# Trypanosoma brucei TB927.1.3310 – Uncharacterized protein

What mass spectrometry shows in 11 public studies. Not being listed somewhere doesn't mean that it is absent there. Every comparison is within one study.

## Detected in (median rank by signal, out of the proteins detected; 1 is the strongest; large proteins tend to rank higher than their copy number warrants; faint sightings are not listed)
- cultured cells | #530 of 3500 (7 studies, 270 to 1600)
- bloodstream form | #730 of 3900 (1 study)
- bloodstream-form parasites (Trypanosoma brucei brucei with Mus musculus) | #1700 of 5300 (1 study)

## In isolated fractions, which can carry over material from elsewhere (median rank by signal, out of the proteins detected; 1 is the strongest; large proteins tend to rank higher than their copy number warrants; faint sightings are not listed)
- cultured cells, mitochondria-enriched fraction | #260 of 3000 (2 studies, 200 to 320)